LOC100778495 Xylulose kinase in Glycine max

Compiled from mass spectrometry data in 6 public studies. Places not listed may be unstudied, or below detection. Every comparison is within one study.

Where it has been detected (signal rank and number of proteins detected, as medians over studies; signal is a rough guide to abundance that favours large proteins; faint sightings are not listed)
- seed	no. 570 of 3500 (1 study)
- alternative protein food	no. 760 of 4300 (1 study)
- leaf	no. 1400 of 7200 (1 study)
- tofu	no. 640 of 1300 (1 study)
- root	no. 1700 of 5500 (1 study)
- radicle	no. 2100 of 3100 (1 study)